## TG 16:1_36:0

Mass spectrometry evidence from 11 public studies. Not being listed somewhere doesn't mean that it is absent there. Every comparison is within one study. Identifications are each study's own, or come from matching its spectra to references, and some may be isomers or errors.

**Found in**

- blood plasma (Homo sapiens)  3 studies
- blood serum (Homo sapiens)  1 study
- umbilical cord blood plasma (Homo sapiens)  1 study
- MCF-7 cells (Homo sapiens)  1 study
- T-47D cells (Homo sapiens)  1 study
- A549 cells (Homo sapiens)  1 study
- bone marrow-derived macrophages (Mus musculus)  1 study
- liver (Mus musculus)  1 study
- white adipose tissue (Myotis lucifugus)  1 study

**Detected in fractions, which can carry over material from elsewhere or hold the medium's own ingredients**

- SH-SY5Y cells, endolysosomes (Homo sapiens)  1 study

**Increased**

- acetylated LDL preload vs untreated [bone marrow-derived macrophages from male C57BL/6J mice]: 2.9x (n=4)
- TLR2 ligand (48 h) vs untreated [bone marrow-derived macrophages from male C57BL/6J mice]: 2x (n=4)
- TLR3 ligand (48 h) vs untreated [bone marrow-derived macrophages from male C57BL/6J mice]: 11x (n=4)
- TLR4 ligand (48 h) vs untreated [bone marrow-derived macrophages from male C57BL/6J mice]: 27x (n=4); this study has 5 more such comparisons
- TLR2 ligand (48 h) vs untreated [bone marrow-derived macrophages differentiated in culture from C57BL/6J mice]: 2.2x (n=4)
- TLR3 ligand (48 h) vs untreated [bone marrow-derived macrophages differentiated in culture from C57BL/6J mice]: 5.9x (n=4)
- TLR4 ligand (48 h) vs untreated [bone marrow-derived macrophages differentiated in culture from C57BL/6J mice]: 7.2x (n=4)
- TLR7 ligand (48 h) vs untreated [bone marrow-derived macrophages differentiated in culture from C57BL/6J mice]: 3.8x (n=4)
- TLR9 ligand (48 h) vs untreated [bone marrow-derived macrophages differentiated in culture from C57BL/6J mice]: 2.4x (n=4)
- TLR2 ligand (48 h) vs untreated, wild type [bone marrow-derived macrophages from C57BL/6J mice]: 2.7x (n=4)
- TLR3 ligand (48 h) vs untreated, wild type [bone marrow-derived macrophages from C57BL/6J mice]: 4.2x (n=3)
- TLR4 ligand (48 h) vs untreated, wild type [bone marrow-derived macrophages from C57BL/6J mice]: 7.3x (n=4)
- TLR2 ligand (48 h) vs untreated, TRIF knockout [bone marrow-derived macrophages from C57BL/6J mice]: 2.1x (n=4); this study has 2 more such comparisons
- TLR2 ligand (48 h) vs untreated [bone marrow-derived macrophages from C57BL/6J mice]: 2.3x (n=4)
- TLR3 ligand (48 h) vs untreated [bone marrow-derived macrophages from C57BL/6J mice]: 13x (n=4)
- TLR4 ligand (48 h) vs untreated [bone marrow-derived macrophages from C57BL/6J mice]: 10x (n=4)
- TLR7 ligand (48 h) vs untreated [bone marrow-derived macrophages from C57BL/6J mice]: 7.4x (n=4); this study has 2 more such comparisons
- TLR3 ligand vs untreated [bone marrow-derived macrophages from C57BL/6J mice, wild-type]: 4.4x (n=4)
- TLR4 ligand vs untreated [bone marrow-derived macrophages from C57BL/6J mice, wild-type]: 3.9x (n=4)
- TLR4 ligand plus interferon-gamma vs untreated [bone marrow-derived macrophages from C57BL/6J mice, wild-type]: 7.4x (n=4)
- TLR4 ligand vs untreated, in IFNAR knockout cells [bone marrow-derived macrophages from C57BL/6J mice, IFNAR knockout]: 1.6x (n=4)
- TLR4 ligand plus interferon-gamma vs untreated, in IFNAR knockout cells [bone marrow-derived macrophages from C57BL/6J mice, IFNAR knockout]: 6.1x (n=4)
- chronic 10% CCl4 vs olive oil control [liver of adult male mice]: 2.5x (n=6)
- giredestrant (1 nM, 7 days) vs DMSO [human MCF-7 breast cancer cells]: 2x (n=4)
- palbociclib (200 nM, 7 days) vs DMSO [human MCF-7 breast cancer cells]: 2.1x (n=4)
- giredestrant plus palbociclib (7 days) vs DMSO [human MCF-7 breast cancer cells]: 4.7x (n=4)

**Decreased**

- doxycycline vs no doxycycline, luciferase construct [human A549 lung cancer cells with doxycycline-inducible NRF2 shRNA and rescue construct]: 1.7x (n=4)
- giredestrant (1 nM, 7 days) vs DMSO [human T-47D breast cancer cells]: 1.8x (n=4)
- giredestrant plus palbociclib (7 days) vs DMSO [human T-47D breast cancer cells]: 2.4x (n=4)